## Sdad1 Protein SDA1 homolog in Mus musculus [Q80UZ2]

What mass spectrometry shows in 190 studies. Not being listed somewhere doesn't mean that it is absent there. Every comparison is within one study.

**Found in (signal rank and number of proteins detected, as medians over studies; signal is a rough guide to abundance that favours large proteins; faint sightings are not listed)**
- spinal cord macrophages	rank 160 of 8400 (1 study)
- microglia	rank 320 of 7000 (3 studies, 300 to 4800)
- immortalized macrophages	rank 590 of 4900 (1 study)
- spermatogonia	rank 1100 of 5900 (2 studies, 720 to 1400)
- spermatocytes	rank 1300 of 7000 (1 study)
- activated B cells	rank 1500 of 7800 (2 studies, 1300 to 1600)
- pluripotent stem cells	rank 1500 of 7000 (1 study)
- BMA3.1A7 cells	rank 1300 of 5500 (1 study)
- KP-1 cells	rank 1100 of 3600 (1 study)
- B16-F10 cells	rank 1600 of 7400 (1 study)
- head	rank 1500 of 5800 (1 study)
- neural stem cells	rank 1600 of 6000 (2 studies, 1300 to 1800)
- Th2 cells	rank 1700 of 7200 (2 studies, 1200 to 2200)
- blood progenitor cells	rank 1800 of 8300 (1 study)
- KPK cells	rank 1200 of 3700 (1 study)
- Neuro-2a cells	rank 1800 of 6900 (3 studies, 1700 to 2300)
- IMG microglial cells	rank 2000 of 7700 (2 studies, 1600 to 2500)
- Hepa 1-6 cells	rank 1800 of 6100 (2 studies, 1200 to 2500)
- lymph node T cells	rank 2000 of 7000 (1 study)
- Th17 cells	rank 1900 of 6000 (1 study)
- immortalized bone marrow-derived macrophages	rank 1700 of 5100 (3 studies, 950 to 1800)
- anterior presomitic mesoderm	rank 2100 of 7500 (1 study)
- LLC cells	rank 1800 of 5500 (1 study)
- round spermatids	rank 2000 of 7000 (1 study)
- embryonic stem cells	rank 1700 of 5000 (24 studies, middle half 1200 to 1900)
- Pfa1 cells	rank 1600 of 4100 (1 study)
- somites	rank 2200 of 7500 (1 study)
- embryo	rank 1900 of 5400 (2 studies, 1600 to 2200)
- ML-1 cells	rank 2200 of 7000 (1 study)
- posterior presomitic mesoderm	rank 2300 of 7400 (1 study)
- T-cell blasts	rank 1700 of 4100 (1 study)
- gastruloids	rank 1900 of 5000 (1 study)
- Ba/F3 cells	rank 2000 of 5300 (2 studies, 1700 to 2300)
- CD8+ T cells	rank 2200 of 6700 (12 studies, middle half 1500 to 2700)
- CGR8 cells	rank 2100 of 6000 (1 study)
- activated CD4+ T cells	rank 1900 of 4600 (2 studies, 1800 to 2000)
- CD4+ T cells	rank 2300 of 7100 (5 studies, 1500 to 4200)
- MutuDC cells	rank 2200 of 6400 (1 study)
- RAW264.7 cells	rank 2100 of 5300 (3 studies, 2100 to 2800)
- embryo head	rank 2500 of 7400 (1 study)
- B16 cells	rank 2200 of 5600 (1 study)
- bone marrow-derived macrophages	rank 2500 of 7200 (2 studies, 1000 to 3900)
- J774A.1 cells	rank 2300 of 5900 (1 study)
- BV-2 cells	rank 2300 of 6200 (3 studies, 1600 to 4000)
- spleen B cells	rank 2300 of 5900 (2 studies, 1900 to 2600)
- preCFU-E bone marrow progenitors	rank 2000 of 4400 (1 study)
- NIH-3T3 cells	rank 2300 of 5700 (5 studies, 490 to 3000)
- E0771 cells	rank 2400 of 6000 (1 study)
- B cells	rank 2600 of 6800 (2 studies, 2500 to 2600)
- embryonic fibroblasts	rank 2600 of 6600 (14 studies, middle half 2200 to 3800)
- Pfa1 embryonic fibroblasts	rank 1700 of 2800 (1 study)
- neuroblastoma tumor	rank 3000 of 8200 (2 studies, 1900 to 4100)
- blastocyst	rank 2200 of 4400 (3 studies, 1200 to 2700)
- fetal liver HSPCs	rank 1900 of 3300 (1 study)
- LM3 cells	rank 2500 of 5800 (1 study)
- Hoxb8 progenitor cells	rank 2300 of 4800 (1 study)
- MEF cells	rank 2400 of 5100 (1 study)
- hematopoietic progenitor cells	rank 2800 of 6600 (1 study)
- RAW264.7 cells (Mus musculus with Streptococcus suis)	rank 1800 of 2800 (1 study)
- cytotoxic T cells	rank 2900 of 6600 (5 studies, 2100 to 3400)
- bone marrow inflammatory monocytes	rank 2900 of 6700 (1 study)
- T cells	rank 2900 of 6800 (2 studies, 2700 to 3200)
- MIN6 cells	rank 3300 of 8300 (1 study)
- naive CD8+ T cells	rank 2500 of 4700 (2 studies, 1900 to 3100)
- marginal zone B cells	rank 2600 of 4900 (1 study)
- splenic marginal zone B cells	rank 2600 of 4900 (1 study)
- pre-B cells	rank 2100 of 3100 (1 study)
- fibroblasts	rank 3000 of 6400 (2 studies, 1500 to 4500)
- N9 microglia	rank 3000 of 6300 (1 study)
- retina	rank 3400 of 7300 (1 study)
- MH22a cells	rank 3200 of 6300 (1 study)
- cancer-associated fibroblasts	rank 3000 of 5500 (1 study)
- NSC-34 cells	rank 3300 of 6300 (1 study)
- tenocytes	rank 3300 of 6200 (1 study)
- CLU177 cells	rank 2700 of 4100 (1 study)
- hepatocytes	rank 3600 of 7100 (2 studies, 3400 to 3900)
- muscle stem cells	rank 3600 of 6900 (1 study)
- preMegE bone marrow progenitors	rank 2800 of 4200 (1 study)
- testis	rank 3500 of 6600 (2 studies, 3000 to 4100)
- colon epithelial cells	rank 3600 of 6200 (2 studies, 2800 to 4300)
- cortical GFP-negative cells	rank 3100 of 4700 (1 study)
- natural killer cells	rank 3100 of 4600 (1 study)
- thymus	rank 4100 of 7900 (2 studies, 3700 to 4500)
- splenic red pulp macrophages	rank 3800 of 6400 (1 study)
- lung adenocarcinoma cells	rank 3600 of 5500 (1 study)
- spleen	rank 4500 of 8100 (5 studies, 3100 to 4700)
- spinal cord stem cell cultures	rank 4300 of 7700 (1 study)
- pancreatic cancer organoids	rank 3600 of 5100 (1 study)
- pancreas	rank 4400 of 7400 (2 studies, 4100 to 4600)
- AML cells	rank 3900 of 5600 (1 study)
- glomeruli	rank 5100 of 9700 (1 study)
- liver	rank 4600 of 7200 (6 studies, 1400 to 6200)
- hepatoma cells	rank 5300 of 8600 (1 study)
- kidney	rank 5900 of 11000 (1 study)
- cortical neurons	rank 4900 of 7000 (2 studies, 3700 to 6000)
- C2C12 cells	rank 5000 of 7200 (1 study)
- brain	rank 6400 of 11000 (1 study)

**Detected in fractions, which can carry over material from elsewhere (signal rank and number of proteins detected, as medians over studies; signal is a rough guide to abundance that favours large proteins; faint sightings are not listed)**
- embryonic stem cells, nucleus	rank 650 of 6700 (1 study)
- pluripotent stem cells, chromatin	rank 690 of 5600 (1 study)
- embryonic stem cells, chromatin	rank 650 of 3500 (5 studies, 310 to 830)
- leptotene/zygotene spermatocytes, chromatin	rank 460 of 1700 (1 study)
- early differentiated embryonic stem cells, chromatin	rank 840 of 4200 (1 study)
- embryonic stem cells, mitotic chromosomes	rank 750 of 3100 (1 study)
- epiblast stem cells, chromatin	rank 1000 of 4000 (1 study)

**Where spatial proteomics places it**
- nucleus	liver, RAW264.7 cells

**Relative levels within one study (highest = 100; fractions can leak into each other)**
- blastocyst 100, morula 74, 8-cell embryo 65, 4-cell embryo 30, down to late 2-cell embryo 20
- BV-2 cells 100, microglia 41, cultured microglia 22

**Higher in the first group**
- 8-cell embryo vs 4-cell embryo — mouse oocytes and preimplantation embryos — 2.1× (n=3)
- LPS + IL-4 stimulation vs naive — primary B cells from mouse lymph nodes, activated in culture — 3.6× (n=3)
- activated vs naive — primary B cells from mouse lymph nodes — 3.1× (n=3)
- LPS and IL-4 (24 h) vs naive — CD19+ B cells sorted from lymph nodes of adult C57BL/6 mice — 2.9× (n=3)
- TLR9 ligand added vs none, in wild-type B cells stimulated with anti-IgM and anti-CD40 — splenic CD23+ B cells from mice, purified and stimulated in vitro — 1.4× (n=4)
- TLR9 ligand added vs none, in Rock1 knockout B cells stimulated with anti-IgM and anti-CD40 — splenic CD23+ B cells from mice, purified and stimulated in vitro — 1.4× (n=4)
- anti-CD40 (40 h) vs naive — B cells purified from lymph nodes of adult C57BL/6 mice — 1.7× (n=3)
- anti-CD40 + IL-4 (40 h) vs naive — B cells purified from lymph nodes of adult C57BL/6 mice — 2.4× (n=3)
- anti-IgM (40 h) vs naive — B cells purified from lymph nodes of adult C57BL/6 mice — 2.2× (n=3)
- anti-IgM + anti-CD40 (40 h) vs naive — B cells purified from lymph nodes of adult C57BL/6 mice — 2.7× (n=3); this study has 2 more such comparisons
- blastocyst vs full-grown oocyte — blastocysts from C57BL/6J female x PWK/PhJ male mice, cultured in vitro from 8-cell embryos vs full-grown oocytes of C57BL/6J female mice — quantified only in Blastocyst (n=2)
- leukemia with homozygous mutant IL7R vs control pro/pre-B cells — sorted CD45-intermediate B220-intermediate IgM-negative pro- and pre-B cell precursors from bone marrow of mice — 2.2× (n=3)
- CD3/CD28 activation for 24 h vs non-stimulated, empty vector — primary CD4+ T cells from mice transduced with an empty vector — 2.3× (n=4)
- CD3/CD28 activation for 48 h vs non-stimulated, empty vector — primary CD4+ T cells from mice transduced with an empty vector — 2.1× (n=4)
- CD3/CD28 stimulation for 48 h vs not stimulated, Foxk1 knockout — CD8+ T cells from wild-type mice — 2.4× (n=4)
- wild-type C. rodentium-attached cells (6 dpi) vs uninfected — EpCAM+ colonic epithelial cells sorted from distal colon of C57BL/6 mice — 1.8× (n=3)
- CRM12 C. rodentium-attached cells (6 dpi) vs uninfected — EpCAM+ colonic epithelial cells sorted from distal colon of C57BL/6 mice — 1.6× (n=3)
- CYLD-deficient vs wild-type, day 4 of reprogramming — mouse embryonic fibroblasts and early iPSC colonies during reprogramming with Yamanaka factors — 1.6× (n=3)
- 48 h vs 0 h — mouse embryonic stem cell-derived gastruloids — 1.8× (n=3)
- 72 h vs 0 h — mouse embryonic stem cell-derived gastruloids — 1.8× (n=3)
- 96 h vs 0 h — mouse embryonic stem cell-derived gastruloids — 1.7× (n=3)
- wild-type Citrobacter rodentium infection vs uninfected — intestinal epithelial cells isolated from the colon of mice — 2.3× (n=2)
- ischemia-reperfusion injury vs sham, both on control diet — kidney of male mice — 1.9× (n=3)
- late 2-cell embryo vs late 1-cell embryo — mouse oocytes and preimplantation embryos — quantified only in late 2-cell (n=3)
- liver-specific Lonp1 knockout vs wild type — liver of mice — 2.1× (n=3)
- low arginine vs normal arginine medium, both with DMSO — mouse MBEC4 brain microvascular endothelial cells — 1.6× (n=3)
- low arginine vs normal arginine medium, both with GCN2iB — mouse MBEC4 brain microvascular endothelial cells — 1.7× (n=3)
- osmotic stress (sucrose 450 mosm/L, 24 h) vs control medium, both Bpgm knockdown — mouse embryonic fibroblast (MEF) cells — 1.9× (n=5)
- 24 h activation with anti-CD3/CD28 vs resting, young mice — naive CD4+ T cells purified from spleens of mice — 5.1× (n=3)

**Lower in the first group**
- quizartinib (24 h) vs untreated — mouse Ba/F3 cells expressing FLT3-ITD with the insertion in the juxtamembrane domain — 1.6× (n=4)
- quizartinib (24 h) vs untreated — mouse Ba/F3 cells expressing FLT3-ITD with the insertion in the tyrosine kinase domain — 1.6× (n=4)
- mTOR inhibitor (2 days) vs normal E4.5 — single pre-implantation mouse embryos — 1.6× (n=5)
- Ant2 knockout vs wild type — CD8 T cells from spleen of mice — quantified only in Wild type (n=5)
- C. rodentium-attached vs non-attached cells, wild-type infection at 6 dpi — EpCAM+ colonic epithelial cells sorted from distal colon of C57BL/6 mice — 1.6× (n=3)
- Beng50 vs untreated, wild-type cells — cultured mouse cells with wild-type ZNG1 — 1.5× (n=4)
- 2i + LIF medium vs serum + LIF medium — chromatin purified by SPACE from 46C mouse embryonic stem cells — 2× (n=2)
- 50 nM rapamycin (40 h) vs DMSO in Ctu1 knockout cells — mouse EPP2 pancreatic cancer cells with doxycycline-induced Cas9 — 1.6× (n=5)
- 50 nM rapamycin (40 h) vs DMSO in Elp3 knockout cells — mouse EPP2 pancreatic cancer cells with doxycycline-induced Cas9 — 1.6× (n=5)
- Pam3CSK4 (100 ng/mL, 6 h) vs untreated — immortalized bone-marrow-derived macrophages from mice — 3.7× (n=3)
- extracellular Kdo2-lipid A (1 ng/mL, 24 h) vs untreated — immortalized bone-marrow-derived macrophages from mice — 2.7× (n=3)
- Pam3CSK4 priming then transfected Kdo2-lipid A vs untreated — immortalized bone-marrow-derived macrophages from mice — 2.5× (n=3)
- Pam3CSK4 priming then transfected lipid IVa vs untreated — immortalized bone-marrow-derived macrophages from mice — 4.2× (n=3)
- differentiated enterocyte-like state (Wnt inhibition with IWP-2) vs crypt-like state (Wnt stimulation with CHIR99021) — mini-gut organoids grown from mouse Lgr5+ intestinal stem cells in Matrigel — 2.2× (n=3)
- differentiated (Wnt inhibition, IWP-2) vs crypt-like (Wnt stimulation, CHIR99021) — mini-gut organoids grown in Matrigel from mouse Lgr5+ intestinal stem cells — 2.1× (n=3)
- Neisseria OMVs (50 µg/mL, 24 h) vs PBS — mouse macrophages in culture — 1.9× (n=3)
- IgE and IL-4 vs untreated — cultured primary mouse mast cells — 1.6× (n=4)
- IgE and IL-33 vs untreated — cultured primary mouse mast cells — 1.6× (n=4)
- IgE, IL-4 and IL-33 vs untreated — cultured primary mouse mast cells — 1.8× (n=4)
- postnatal day 10 vs day 5 — oocytes isolated from mouse ovaries — 1.6× (n=6)
- IFN-γ and LPS (24 h) vs untreated — mouse RAW264.7 macrophage cell line — 2.1× (n=3, technical repeats)
- round spermatids vs late diplotene spermatocytes — sorted male germ cells from mouse testis — 1.9× (n=3)
- cold (5 °C) vs thermoneutral (30 °C), 3 weeks — subcutaneous white adipose tissue of male C57BL/6J mice — 2× (n=5)

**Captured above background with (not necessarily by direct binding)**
- HA-IKZF1 wild-type pull-down vs control cells pull-down — anti-HA pull-downs from mouse B3 pre-B cells — 22× (n=3)
- Mta2-GFP pull-down vs untagged control pull-down, both after Mbd3 deletion — anti-GFP pull-downs from nuclear extracts of mouse E14 embryonic stem cells — quantified only in Mta2 bait Mbd3 deleted (n=3, technical repeats)

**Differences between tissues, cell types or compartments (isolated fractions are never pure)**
- preCFU-E vs preMegE, both wild type — Mus musculus — 1.9× higher (n=3)
- TIS vs parental cell lysate — Mus musculus T-cell blasts — 2.7× lower (n=3)
- exosomes vs parental cell lysate — Mus musculus T-cell blasts — 24× lower (n=3)
- TIS vs parental cell lysate — Mus musculus T-cell blasts — 13× lower (n=3)
- exosomes vs parental cell lysate — Mus musculus T-cell blasts — 3.4× lower (n=3)

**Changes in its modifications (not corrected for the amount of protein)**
- S585 phosphorylation (Q80UZ2): quizartinib (24 h) vs untreated — mouse Ba/F3 cells expressing FLT3-ITD with the insertion in the juxtamembrane domain — 2.3× lower (n=4)
- S585 phosphorylation (Q80UZ2): 450 mOsm/l medium vs 350 mOsm/l control, both at 37 °C — quiescent primary lung fibroblasts from mice, grown to confluence in culture — 1.4× lower (n=2)